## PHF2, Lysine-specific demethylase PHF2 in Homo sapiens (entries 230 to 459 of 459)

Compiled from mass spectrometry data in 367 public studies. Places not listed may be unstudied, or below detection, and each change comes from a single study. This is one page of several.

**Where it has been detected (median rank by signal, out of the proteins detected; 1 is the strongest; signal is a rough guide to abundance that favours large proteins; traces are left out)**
• HT-1080 cells  #5000 of 8500 (2 studies, 4800 to 5100)
• prostate cancer organoids  #4600 of 7100 (1 study)
• embryoid bodies  #5400 of 9500 (1 study)
• valve interstitial cells  #4800 of 7600 (1 study)
• SK-MEL-147 cells  #4900 of 8000 (1 study)
• K029A cells  #4500 of 6600 (1 study)
• THP-1 macrophages (Homo sapiens with Vaccinia virus)  #4700 of 7200 (1 study)
• PANC-1 cells  #5100 of 8400 (1 study)
• MM.1S cells  #5200 of 8300 (1 study)
• SW1990 cells  #4700 of 7000 (1 study)
• SW620 cells  #4700 of 6800 (3 studies, 3400 to 5300)
• LPS141 cells  #5200 of 8200 (1 study)
• lung  #5600 of 9800 (2 studies, 5600 to 5700)
• DAOY cells  #4800 of 7000 (1 study)
• 1BR3-hTERT cells  #4900 of 7400 (1 study)
• transplanted colon organoids  #4700 of 6700 (1 study)
• OV81.2 cells  #4900 of 7200 (1 study)
• Flp-In 293 cells  #5100 of 7700 (1 study)
• EBC-1 cells  #4900 of 7100 (1 study)
• U937 cells  #5000 of 7300 (1 study)
• Calu-3 cells (Homo sapiens with Severe acute respiratory syndrome coronavirus 2)  #5200 of 7400 (1 study)
• BLM cells  #5300 of 7700 (1 study)
• ovarian tumor  #5500 of 8100 (2 studies, 5000 to 5900)
• endothelial colony forming cells  #5600 of 8300 (1 study)
• NCI-H1975 cells  #5500 of 7900 (1 study)
• colorectal tumor  #6200 of 10000 (1 study)
• kidney tubular epithelial cells  #6000 of 9200 (1 study)
• trophectoderm-like cells  #5800 of 8600 (1 study)
• iPSC-derived macrophages  #6100 of 9100 (1 study)

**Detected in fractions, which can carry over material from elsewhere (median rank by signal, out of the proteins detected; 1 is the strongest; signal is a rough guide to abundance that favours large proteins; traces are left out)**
• RPE1 cells, chromatin  #340 of 4600 (1 study)
• fibroblasts, nucleus (Homo sapiens with Murine respirovirus)  #1200 of 6600 (1 study)
• fibroblasts, nucleus  #1200 of 6600 (1 study)
• HEK293 cells, chromatin  #1100 of 4500 (1 study)
• glioblastoma cells, mitochondria-associated membranes  #1500 of 7500 (1 study)
• HEK293F cells, nucleus  #1400 of 5100 (1 study)

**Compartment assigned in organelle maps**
• nucleus  NCI-H1568 cells, NCI-H1975 cells, NCI-H2009 cells, NCI-H727 cells, HEK293 cells, iNeurons
• nucleus, including nucleolus  HCC827 cells, MCF7 cells, NCI-H322 cells, U251 cells

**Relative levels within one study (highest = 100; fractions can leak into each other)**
• upper aerodigestive tract cancer cell lines 100, thyroid cancer cells 85, esophagus cancer cell lines 80, pleura cancer cell lines 73, down to skin cancer cell lines 42
• MCF7 cells 100, LCC2 cells 63, HCC70 cells 58, SK-BR-3 cells 57, down to BT-549 cells 40
• MCF7 cells 100, MDA-MB-157 cells 84, SUM149PT cells 72, HCC38 cells 60, down to CAL-51 cells 31
• A375 cells 100, RPMI-7951 cells 99, SK-MEL-1 cells 64, G-361 cells 61, down to SK-MEL-3 cells 41
• MHH-CALL-3 cells 100, COG-LL-394h cells 92, COG-LL-355h cells 88, COG-LL-402h cells 78, down to MN-60 cells 31
• CAL-33 cells 100, Jurkat cells 60, SK-N-AS cells 33, HEK293T cells 32
• MCF7 cells 100, Jurkat cells 56, SK-MEL-147 cells 47, LPS141 cells 45, down to K562 cells 18
• fractions of neural stem cells: nucleus 100, whole 37, cytosol 12

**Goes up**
• day 25 vs day 0 of differentiation, in human cerebral organoids derived from stem cells: 1.8× (n=4)
• cortical organoids (IDMA medium) vs undifferentiated iPSCs, in 10-week cortical organoids differentiated from human induced pluripotent stem cells vs human induced pluripotent stem cells (UCLiOO017-A-1 line): 9× (n=3)
• embryoid bodies vs iPSCs, in embryoid bodies differentiated from human hi12 iPSCs vs human hi12 induced pluripotent stem cells: 2.1× (n=3)
• embryoid body differentiation vs undifferentiated stem cells, in embryoid bodies differentiated from human H9 embryonic stem cells vs human H9 embryonic stem cells: 1.4× (n=3)
• chronic heat stress 39 °C for 1 day vs 37 °C, wild type, in human HEK293T cells: 1.8× (n=3)
• chronic heat stress 39 °C for 4 days vs 37 °C, Hsp90α knockout, in human HEK293T cells: 1.6× (n=3)
• chronic heat stress 39 °C for 4 days vs 37 °C, Hsp90β knockout, in human HEK293T cells: 1.6× (n=3)
• Ngn2-induced neurons (18 days) vs hiPSCs, in human hiPSC-derived Ngn2-induced neurons vs human hiPSCs: 2.8× (n=2)
• day 7 of neuronal induction vs undifferentiated iPSCs, in human iPSC-derived cells carrying doxycycline-inducible NGN2, cultured feeder-free: 1.7× (n=3)
• day 14 of neuronal induction vs undifferentiated iPSCs, in human iPSC-derived cells carrying doxycycline-inducible NGN2, cultured feeder-free: 1.8× (n=3)
• day 3 of neuronal differentiation vs undifferentiated iPSCs, in human KOLF2.1J iPSCs differentiated into neurons in culture: 3.5× (n=5)
• day 7 of neuronal differentiation vs undifferentiated iPSCs, in human KOLF2.1J iPSCs differentiated into neurons in culture: 4.5× (n=5)
• day 10 of neuronal differentiation vs undifferentiated iPSCs, in human KOLF2.1J iPSCs differentiated into neurons in culture: 3.9× (n=5)
• day 14 of neuronal differentiation vs undifferentiated iPSCs, in human KOLF2.1J iPSCs differentiated into neurons in culture: 6.9× (n=5); this study has 2 more such comparisons
• day 7 of differentiation vs day 0 iPSCs, in human Ff-I01 iPSCs differentiated into hepatocyte-like cells in 2D culture: 2.2× (n=3)
• day 9 of differentiation vs day 0 iPSCs, in human Ff-I01 iPSCs differentiated into hepatocyte-like cells in 2D culture: 2.7× (n=3)
• day 11 of differentiation vs day 0 iPSCs, in human Ff-I01 iPSCs differentiated into hepatocyte-like cells in 2D culture: 3.4× (n=3)
• day 13 of differentiation vs day 0 iPSCs, in human Ff-I01 iPSCs differentiated into hepatocyte-like cells in 2D culture: 1.6× (n=3)
• day 17 of differentiation vs day 0 iPSCs, in human Ff-I01 iPSCs differentiated into hepatocyte-like cells in 2D culture: 1.6× (n=2)
• large cell neuroendocrine carcinoma vs adenocarcinoma, in early-stage non-small cell lung cancer tumours: 1.4× (n=10)
• tamoxifen-resistant (TAMR) vs parental, both serum-starved and unstimulated, in human MCF7 breast cancer cells: 1.6× (n=3)
• long-term estrogen-deprived (LTED) cells in their own estrogen-free medium vs parental cells in normal medium, in human MCF7 breast cancer cells: 1.6× (n=3)
• tamoxifen-resistant (TAMR) cells with 4-hydroxytamoxifen vs parental cells in normal medium, in human MCF7 breast cancer cells: 1.9× (n=3)
• differentiated vs undifferentiated, wild type, in human SH-SY5Y neuroblastoma cells: 1.9× (n=3)
• 8 days vs 0 min of differentiation, in human pluripotent stem cells differentiating into cerebral organoids: 1.4× (n=4)

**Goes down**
• cisplatin vs dimethylformamide vehicle, in human A549 lung carcinoma cells: 1.5× (n=5)
• EBV infection (2 days) vs uninfected, in primary B cells isolated from human peripheral blood and cultured: 1.3× (n=3)
• EBV infection (4 days) vs uninfected, in primary B cells isolated from human peripheral blood and cultured: 1.4× (n=3)
• EBV infection (7 days) vs uninfected, in primary B cells isolated from human peripheral blood and cultured: 1.6× (n=3)
• EBV infection (14 days) vs uninfected, in primary B cells isolated from human peripheral blood and cultured: 1.8× (n=3)
• EBV infection (28 days) vs uninfected, in primary B cells isolated from human peripheral blood and cultured: 1.7× (n=3)
• menadione vs untreated, in human DU145 prostate cancer cells: 1.7× (n=4)
• 5 µM FRB44 vs untreated, in patient-derived GNS166 glioma stem cells cultured as adherent neural stem cell cultures: 1.8× (n=4)
• 5 µM FRB56 vs untreated, in patient-derived GNS166 glioma stem cells cultured as adherent neural stem cell cultures: 1.9× (n=4)
• BRG1 knockout after 8 months vs early time point, in human HCT116 colorectal cancer cells: 1.8× (n=2)
• MG132 vs DMSO in cysteine-free medium, in human HEK293T cells: 1.5× (n=4)
• Inflachromene (5 days) vs untreated, in proliferative early-passage human IMR90 lung fibroblasts: 1.8× (n=3)
• iPSC 201B7 vs parental dermal fibroblasts, in human induced pluripotent stem cells 201B7 vs human dermal fibroblasts HDF1388 in culture: 1.8× (n=3)
• 10 nM R1881 vs ethanol vehicle, in human LNCaP cells grown in charcoal-stripped serum medium: 1.6× (n=3)
• palbociclib (7 days) vs DMSO, in serum-containing medium, in human MDA-MB-231 breast cancer cells: 1.7× (n=2)
• palbociclib (7 days) vs DMSO, serum-free medium for the last 24 h, in human MDA-MB-231 breast cancer cells: 2× (n=3)
• TR-57 (150 nM, 48 h) vs DMSO vehicle, in human MDA-MB-231 triple-negative breast cancer cells: 2× (n=11)
• 5 uM brequinar (7 days) vs DMSO, in human PaTu-8902 pancreatic cancer cells: 1.4× (n=3)
• hypoxia (1% O2, 24 h) vs normoxia (20% O2, 24 h), in primary proximal tubular epithelial cells cultured from human kidney: 1.4× (n=3)
• day 18 vs day 0 of neuronal induction, 3D culture, in human ReNcell neural stem cells differentiated into neurons: 1.3× (n=2)
• differentiation for 10 days vs undifferentiated, wild type, in human SH-SY5Y neuroblastoma cells: 1.8× (n=3)
• 10-fold excess cysteine vs complete medium (24 h), in human SKBR3 cells: 1.7× (n=3)
• TBXT-inhibiting DARPin D4 vs control DARPin E3_5, both with non-targeting sgRNA, in human UM-Chor1 chordoma cells expressing Cas9: 1.7× (n=3)

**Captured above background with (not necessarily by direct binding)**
• SpCas9-Flag pull-down vs negative control pull-down, in anti-FLAG pull-downs from human DU145 cells: 3.2× (n=3)
• BirA*-GR pull-down vs BirA* alone, both with dexamethasone, in BioID streptavidin pull-downs of BirA*-GR from human Flp-In T-REx 293 cells vs streptavidin pull-downs of BirA* control from human Flp-In T-REx 293 cells: 12× (n=2)
• biotin-tagged PSMB4 pull-down vs untagged wild-type control, both crosslinked, in streptavidin pull-downs from in situ SDA-photo-crosslinked human HCT116 cells: 2.3× (n=3)
• anti-CCT3 IP vs mock IgG IP, nuclear fraction, in pull-downs from the nuclear fraction of DSP-crosslinked human HEK293-F cells: quantified only in nucleus CCT3 (n=4)
• organic solvent extraction followed by Ti4+-IMAC capture vs total cell lysate, in human 293T cells: quantified only in Ti4+-IMAC capture (n=3)
• ZBTB11-GFP pull-down vs GFP alone, in anti-GFP chromatin pull-downs from human HEK293T cells with doxycycline-induced GFP-tagged protein: quantified only in ZBTB11-GFP (n=2)
• MAFG miniTurbo pull-down (DMSO) vs NLS-miniTurbo control, in streptavidin pull-downs of biotinylated proteins from human HEK293T cells expressing miniTurbo fusions: quantified only in MAFG DMSO (n=2)
• anti-GFP vs anti-IgG pull-down, cells expressing mRFP-Q74 and GFP, in immunoprecipitates from human HEK293T cells: quantified only in anti-GFP, Q74+GFP (n=3)
• IRF9-TurboID vs TurboID-GFP, both with IFN-α2 for 120 min, in streptavidin pull-downs of biotinylated proteins from human MRC-5/hTERT lung fibroblasts expressing TurboID fusions: quantified only in IRF9 120 min (n=3)
• C/EBPα p30-BirA vs BirA alone, in neutravidin pull-downs of biotinylated proteins from human NB4 cells expressing BirA ligase: 3.2× (n=4)
• TurboID-Δ40p53α pull-down vs TurboID alone, in streptavidin pull-downs from human U2OS Flp-In T-REx cells expressing TurboID fusions, induced with tetracycline for 24 h: quantified only in Δ40p53α (n=3)

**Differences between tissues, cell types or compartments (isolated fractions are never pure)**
• nucleus vs cytosol, resting cells, in Homo sapiens CD4+ T cells: 11× higher (n=3)
• isolated cerebral vessels vs bulk cortical tissue, in cortical brain tissue of healthy adult humans: 5.2× higher (n=4)
• nucleus vs cytoplasm in mock-infected cells, in Homo sapiens cultured cells: quantified only in mock nucleus (n=4)
• nuclear vs cytoplasmic fraction, mock-infected, in Homo sapiens foreskin fibroblasts: 28× higher (n=3)
• HT-29 cells vs iPSCs, in Homo sapiens: 1.4× higher (n=3)
• nucleus vs whole cell input, in human neural stem cells: 2.6× higher (n=4)
• nucleus vs cytosol, in human neural stem cells: 7.5× higher (n=4)

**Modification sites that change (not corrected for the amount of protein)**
• S1056 phosphorylation (O75151): 30 min anti-IgM stimulation vs unstimulated, both with DMSO solvent, in human BL-2 Burkitt lymphoma cells: 1.8× higher (n=2)
• S1056 phosphorylation (O75151): 10% serum (10 min) vs untreated, in human BT-474 cells: 18× higher (n=4)
• S1056 phosphorylation (O75151): 10% serum (10 min) vs untreated, in human cardiac myocytes (HCM) in culture: 3.4× higher (n=4)
• S1056 phosphorylation (O75151): 10% serum (10 min) vs untreated, in human DLD-1 cells: 6.2× higher (n=4)
• S1056 phosphorylation (O75151): MRTX1257 (24 h) vs DMSO, in human NCI-H358 lung cancer cells: 1.8× lower (n=4)
• S1056 phosphorylation (O75151): 10% serum (10 min) vs untreated, in human HaCaT cells: 21× higher (n=4)
• S1056 phosphorylation (O75151): monkeypox virus infection (12 h) vs mock, in human foreskin fibroblast HFF-1 cells: 22× higher (n=5)
• S1056 phosphorylation (O75151): 10% serum (10 min) vs untreated, in human MIA PaCa-2 cells: 4.5× higher (n=4)
• S1056 phosphorylation (O75151): 10% serum (10 min) vs untreated, in human ML-1 cells: 3.2× higher (n=4)
• S1056 phosphorylation (O75151): vvDD-IL2 vaccinia virus infection vs mock, in human PANC-1 pancreatic carcinoma cells: 1.6× higher (n=4)
• S1056 phosphorylation (O75151): DYRK1A(WT)-SFB overexpression vs parental, in human RPE-1 retinal pigment epithelial cells: 2.2× lower (n=4)
• S1056 phosphorylation (O75151): kinase-dead DYRK1A(K188R)-SFB vs wild-type DYRK1A-SFB overexpression, in human RPE-1 retinal pigment epithelial cells: 1.8× higher (n=4)
• S1056 phosphorylation (O75151): 4 days vs 0 min of differentiation, in human pluripotent stem cells differentiating into cerebral organoids: 2.5× higher (n=4)
• S1056 phosphorylation (O75151): 8 days vs 0 min of differentiation, in human pluripotent stem cells differentiating into cerebral organoids: 5.1× higher (n=4)
• S1058 phosphorylation (O75151): DYRK1B-SFB overexpression (doxycycline, 36 h) vs DYRK1B control line, in human RPE1 epithelial cells: 3.4× higher (n=2)
• S1059 phosphorylation (O75151): 30 min anti-IgM stimulation vs unstimulated, both with DMSO solvent, in human BL-2 Burkitt lymphoma cells: 2.3× lower (n=2)
• S1059 phosphorylation (O75151): 10% serum (10 min) vs untreated, in human BT-474 cells: 22× lower (n=4)
• S1059 phosphorylation (O75151): 10% serum (10 min) vs untreated, in human HaCaT cells: 96× lower (n=4)
• S1059 phosphorylation (O75151): doxycycline-induced KRAS G12D vs vehicle, in human iPSC-derived alveolar epithelial type 2 cells carrying doxycycline-inducible KRAS G12D: 1.4× higher (n=4)
• S1059 phosphorylation (O75151): 10 µM KBU2046 (4 h) vs vehicle, in human PC3 prostate cancer cells: 3.7× lower (n=3)
• S1059 phosphorylation (O75151): USP7 inhibitor (2 h) vs untreated, in human retinal pigment epithelial cells: 1.5× lower (n=3)
• S1059 phosphorylation (O75151): USP7 inhibitor (4 h) vs untreated, in human retinal pigment epithelial cells: 1.7× lower (n=2)
• S1059 phosphorylation (O75151): okadaic acid vs untreated, in human retinal pigment epithelial cells: 1.3× lower (n=3)
• S1059 phosphorylation (O75151): DYRK1B-SFB overexpression (doxycycline, 36 h) vs DYRK1B control line, in human RPE1 epithelial cells: 1.3× higher (n=2)
• S1059 phosphorylation (O75151): 8 days vs 0 min of differentiation, in human pluripotent stem cells differentiating into cerebral organoids: 1.4× higher (n=4)
• S1059 phosphorylation (O75151): LB-100 (4 µM, 12 h) vs untreated, in human SW-480 colorectal adenocarcinoma cells: 2.3× lower (n=4)
• S458 phosphorylation (O75151): vvDD-IL2 vaccinia virus infection vs mock, in human PANC-1 pancreatic carcinoma cells: 1.3× higher (n=4)
• S458 phosphorylation (O75151): SCF (8 min) vs untreated, in human skin-derived mast cells cultured from skin: 3.3× lower (n=3)
• S458 phosphorylation (O75151): SCF (8 min) vs untreated, in human skin-derived mast cells cultured from foreskin tissue: 3.3× lower (n=3)
• S459 phosphorylation (O75151): vvDD-IL2 vaccinia virus infection vs mock, in human PANC-1 pancreatic carcinoma cells: 1.3× higher (n=4)
• S474 phosphorylation (O75151): 4 days vs 0 min of differentiation, in human pluripotent stem cells differentiating into cerebral organoids: 1.6× higher (n=4)
• S474 phosphorylation (O75151): 8 days vs 0 min of differentiation, in human pluripotent stem cells differentiating into cerebral organoids: 2× higher (n=4)
• S474 phosphorylation (O75151): LB-100 (4 µM, 12 h) vs untreated, in human SW-480 colorectal adenocarcinoma cells: 1.9× lower (n=4)
• S474 phosphorylation (O75151): 10 µM L41 (72 h) vs untreated, in human U251 glioblastoma cells: 1.9× higher (n=4)
• S625 phosphorylation (O75151): 30 min anti-IgM stimulation vs unstimulated, both with DMSO solvent, in human BL-2 Burkitt lymphoma cells: 2.6× higher (n=2)
• S625 phosphorylation (O75151): bFGF (50 ng/ml, 5 min) vs PBS, both with Prostetin pretreatment, in human D425 medulloblastoma cells: 1.7× higher (n=3)
• S625 phosphorylation (O75151): MRTX1257 (24 h) vs DMSO, in human NCI-H358 lung cancer cells: 1.5× lower (n=4)
• S625 phosphorylation (O75151): activation for 15 min vs unstimulated, in human Jurkat T cells: 6.1× higher (n=3)
• S625 phosphorylation (O75151): activation for 6 h vs unstimulated, in human Jurkat T cells: 2.4× higher (n=3)
• S625 phosphorylation (O75151): activation for 18 h vs unstimulated, in human Jurkat T cells: 2.5× higher (n=3)
• S625 phosphorylation (O75151): MRTX1257 (24 h) vs DMSO, in human MIA PaCa-2 pancreatic cancer cells: 1.4× lower (n=4)
• S625 phosphorylation (O75151): vvDD-IL2 vaccinia virus infection vs mock, in human PANC-1 pancreatic carcinoma cells: 1.5× higher (n=4)
• S625 phosphorylation (O75151): LY2874455 (100 nM) vs FGF1 (100 ng/ml), in human RMS559 rhabdomyosarcoma cells (FGFR4 V550L): 7.4× lower (n=3)
• S625 phosphorylation (O75151): LB-100 (4 µM, 12 h) vs untreated, in human SW-480 colorectal adenocarcinoma cells: 1.8× lower (n=4)
• S625 phosphorylation (O75151): trametinib (1 µM, 2 h) vs DMSO, in human WM239a melanoma cells stably expressing BRAF V600E: 11× lower (n=4)
• S640 phosphorylation (O75151): 30 min anti-IgM stimulation vs unstimulated, both with DMSO solvent, in human BL-2 Burkitt lymphoma cells: 2.8× lower (n=2)
• S647 and/or T654 phosphorylation (O75151): 10% serum (10 min) vs untreated, in human BT-474 cells: 1.9× higher (n=4)
• S647 and/or T654 phosphorylation (O75151): 10% serum (10 min) vs untreated, in human DLD-1 cells: 2.5× higher (n=4)
• S647 and/or T654 phosphorylation (O75151): 10% serum (10 min) vs untreated, in human HepG2 cells: 1.7× higher (n=4)
• S647 and/or T654 phosphorylation (O75151): 10% serum (10 min) vs untreated, in human ML-1 cells: 2.1× higher (n=4)
• S655 phosphorylation (O75151): 10% serum (10 min) vs untreated, in human BT-474 cells: 2× higher (n=4)
• S655 phosphorylation (O75151): 10% serum (10 min) vs untreated, in human DLD-1 cells: 2.5× higher (n=4)
• S655 phosphorylation (O75151): 10% serum (10 min) vs untreated, in human HaCaT cells: 2× higher (n=4)
• S655 phosphorylation (O75151): Salmonella infection for 2 h vs 30 min, in human HCT116 cells: 1.5× lower (n=3)
• S655 phosphorylation (O75151): FGF4 (1 h) vs untreated, in human MCF-7 breast cancer cells: 2.6× higher (n=3)
• S655 phosphorylation (O75151): MRTX1257 (24 h) vs DMSO, in human MIA PaCa-2 pancreatic cancer cells: 1.4× lower (n=4)
• S655 phosphorylation (O75151): 10% serum (10 min) vs untreated, in human MIA PaCa-2 cells: 1.9× higher (n=4)
• S655 phosphorylation (O75151): kinase-dead DYRK1A(K188R)-SFB vs wild-type DYRK1A-SFB overexpression, in human RPE-1 retinal pigment epithelial cells: 3.6× higher (n=4)
• S681 phosphorylation (O75151): activation for 6 h vs unstimulated, in human Jurkat T cells: 2.8× lower (n=3)
• S681 phosphorylation (O75151): vvDD-IL2 vaccinia virus infection vs mock, in human PANC-1 pancreatic carcinoma cells: 1.4× lower (n=4)
• S681 phosphorylation (O75151): SCF (8 min) vs untreated, in human skin-derived mast cells cultured from skin: 1.9× higher (n=3)
• S681 phosphorylation (O75151): SCF (8 min) vs untreated, in human skin-derived mast cells cultured from foreskin tissue: 1.9× higher (n=3)
• S681 phosphorylation (O75151): 4 days vs 0 min of differentiation, in human pluripotent stem cells differentiating into cerebral organoids: 1.9× higher (n=4)
• S681 phosphorylation (O75151): 8 days vs 0 min of differentiation, in human pluripotent stem cells differentiating into cerebral organoids: 2× higher (n=4)
• S705 phosphorylation (O75151): 30 min anti-IgM stimulation vs unstimulated, both with DMSO solvent, in human BL-2 Burkitt lymphoma cells: 1.7× lower (n=2)
• S705 phosphorylation (O75151): 10% serum (10 min) vs untreated, in human cardiac myocytes (HCM) in culture: 1.6× lower (n=4)
• S705 phosphorylation (O75151): overnight delay vs direct processing, both snap-frozen, in mononuclear cells from acute myeloid leukemia patient blood, snap-frozen: 3× higher (n=2)
• S705 phosphorylation (O75151): vvDD-IL2 vaccinia virus infection vs mock, in human PANC-1 pancreatic carcinoma cells: 1.4× lower (n=4)
• S705 phosphorylation (O75151): LB-100 (4 µM, 12 h) vs untreated, in human SW-480 colorectal adenocarcinoma cells: 1.9× higher (n=4)
• S853 phosphorylation (O75151): 30 min anti-IgM stimulation vs unstimulated, both with DMSO solvent, in human BL-2 Burkitt lymphoma cells: 1.7× higher (n=2)
• S853 phosphorylation (O75151): brigatinib (2.5 µM, 1 h) vs untreated, in human OVCAR-8 ovarian cancer cells: 3× lower (n=3)
• S853 phosphorylation (O75151): brigatinib (2.5 µM, 24 h) vs untreated, in human OVCAR-8 ovarian cancer cells: 2.6× lower (n=3)
• S882 phosphorylation (O75151): USP7 inhibitor (2 h) vs untreated, in human retinal pigment epithelial cells: 1.4× lower (n=3)
• S882 phosphorylation (O75151): USP7 inhibitor (4 h) vs untreated, in human retinal pigment epithelial cells: 1.5× lower (n=2)
• S882 phosphorylation (O75151): okadaic acid vs untreated, in human retinal pigment epithelial cells: 1.4× lower (n=3)
• S899 phosphorylation (O75151): 30 min anti-IgM stimulation vs unstimulated, both with DMSO solvent, in human BL-2 Burkitt lymphoma cells: 1.8× higher (n=2)
• S899 phosphorylation (O75151): 10% serum (10 min) vs untreated, in human cardiac myocytes (HCM) in culture: 2.9× lower (n=4)
• S899 phosphorylation (O75151): 10% serum (10 min) vs untreated, in human DLD-1 cells: 1.9× lower (n=4)
• S899 phosphorylation (O75151): MRTX1257 (24 h) vs DMSO, in human NCI-H358 lung cancer cells: 2.2× lower (n=4)
• S899 phosphorylation (O75151): monkeypox virus infection (24 h) vs mock, in human foreskin fibroblast HFF-1 cells: 2× higher (n=5)
• S899 phosphorylation (O75151): activation for 15 min vs unstimulated, in human Jurkat T cells: 4.8× higher (n=3)
• S899 phosphorylation (O75151): activation for 6 h vs unstimulated, in human Jurkat T cells: 7.9× higher (n=3)
• S899 phosphorylation (O75151): activation for 18 h vs unstimulated, in human Jurkat T cells: 4.8× higher (n=3)
• S899 phosphorylation (O75151): tamoxifen-resistant (TAMR) vs parental, both serum-starved and unstimulated, in human MCF7 breast cancer cells: 3.6× higher (n=3)
• S899 phosphorylation (O75151): 10% serum (10 min) vs untreated, in human ML-1 cells: 1.5× lower (n=4)
• S899 phosphorylation (O75151): cisplatin for 24 h vs untreated, V5-CT45 cells, in human OVCAR5 ovarian cancer cells: quantified only in CT45 cisplatin 24h (n=4)
• S899 phosphorylation (O75151): vvDD-IL2 vaccinia virus infection vs mock, in human PANC-1 pancreatic carcinoma cells: 2.2× higher (n=4)
• S899 phosphorylation (O75151): DYRK1B-SFB overexpression (doxycycline, 36 h) vs DYRK1B control line, in human RPE1 epithelial cells: 1.7× lower (n=2)
• S899 phosphorylation (O75151): SCF (30 min) vs untreated, in human skin-derived mast cells cultured from skin: 5.2× higher (n=3)
• S899 phosphorylation (O75151): SCF (30 min) vs untreated, in human skin-derived mast cells cultured from foreskin tissue: 5.2× higher (n=3)
• S899 phosphorylation (O75151): 8 days vs 0 min of differentiation, in human pluripotent stem cells differentiating into cerebral organoids: 1.9× higher (n=4)
• S899 phosphorylation (O75151): MRTX1257 (72 h) vs DMSO, in human SW837 colorectal cancer cells: 1.3× higher (n=4)
• S905 phosphorylation (O75151): hypoxia and glucose deprivation vs normoxia and glucose-replete, in human 5637 bladder cancer cells: 3.2× lower (n=3)
• S905 phosphorylation (O75151): MRTX1257 (24 h) vs DMSO, in human NCI-H358 lung cancer cells: 1.8× higher (n=4)
• S905 phosphorylation (O75151): MRTX1257 (72 h) vs DMSO, in human NCI-H358 lung cancer cells: 1.5× higher (n=4)
• S905 phosphorylation (O75151): monkeypox virus infection (12 h) vs mock, in human foreskin fibroblast HFF-1 cells: 2× higher (n=5)
• S905 phosphorylation (O75151): monkeypox virus infection (24 h) vs mock, in human foreskin fibroblast HFF-1 cells: 2.2× higher (n=5)
• S905 phosphorylation (O75151): activation for 15 min vs unstimulated, in human Jurkat T cells: 3.2× higher (n=3)
• S905 phosphorylation (O75151): activation for 6 h vs unstimulated, in human Jurkat T cells: 3.2× higher (n=3)
• S905 phosphorylation (O75151): activation for 18 h vs unstimulated, in human Jurkat T cells: 1.9× higher (n=3)
• S905 phosphorylation (O75151): USP7 inhibitor (2 h) vs untreated, in human retinal pigment epithelial cells: 1.4× lower (n=3)
• S905 phosphorylation (O75151): USP7 inhibitor (4 h) vs untreated, in human retinal pigment epithelial cells: 1.5× lower (n=2)
• S905 phosphorylation (O75151): okadaic acid vs untreated, in human retinal pigment epithelial cells: 2.9× lower (n=3)
• S905 phosphorylation (O75151): DYRK1B-SFB overexpression (doxycycline, 36 h) vs DYRK1B control line, in human RPE1 epithelial cells: 1.4× lower (n=2)
• S905 phosphorylation (O75151): DYRK1A(WT)-SFB overexpression vs parental, in human RPE-1 retinal pigment epithelial cells: 1.5× lower (n=4)
• S905 phosphorylation (O75151): kinase-dead DYRK1A(K188R)-SFB vs wild-type DYRK1A-SFB overexpression, in human RPE-1 retinal pigment epithelial cells: 1.5× higher (n=4)
• S905 phosphorylation (O75151): SCF (30 min) vs untreated, in human skin-derived mast cells cultured from skin: 2.2× higher (n=3)
• S905 phosphorylation (O75151): SCF (30 min) vs untreated, in human skin-derived mast cells cultured from foreskin tissue: 2.2× higher (n=3)
• S905 phosphorylation (O75151): 8 days vs 0 min of differentiation, in human pluripotent stem cells differentiating into cerebral organoids: 1.5× higher (n=4)
• S905 phosphorylation (O75151): LB-100 (4 µM, 12 h) vs untreated, in human SW-480 colorectal adenocarcinoma cells: 1.5× lower (n=4)
• S929 phosphorylation (O75151): 10% serum (10 min) vs untreated, in human DLD-1 cells: 22× higher (n=4)
• S929 phosphorylation (O75151): 10% serum (10 min) vs untreated, in human HaCaT cells: 57× higher (n=4)
• T479 phosphorylation (O75151): cisplatin for 24 h vs untreated, V5-CT45 cells, in human OVCAR5 ovarian cancer cells: 1.6× higher (n=4)
• T479 phosphorylation (O75151): 10 µM L41 (72 h) vs untreated, in human U251 glioblastoma cells: 2.1× higher (n=4)
• T541 phosphorylation (O75151): 10% serum (10 min) vs untreated, in human HepG2 cells: 39× higher (n=4)
• T541 phosphorylation (O75151): 4 days vs 0 min of differentiation, in human pluripotent stem cells differentiating into cerebral organoids: 1.8× higher (n=4)
• T541 phosphorylation (O75151): 8 days vs 0 min of differentiation, in human pluripotent stem cells differentiating into cerebral organoids: 2.5× higher (n=4)
• T654 phosphorylation (O75151): 30 min anti-IgM stimulation vs unstimulated, both with DMSO solvent, in human BL-2 Burkitt lymphoma cells: 1.6× higher (n=2)
• Y904 phosphorylation (O75151): additional 10% serum (10 min) vs untreated, in human SU-DHL-4 cells: 2.4× higher (n=4)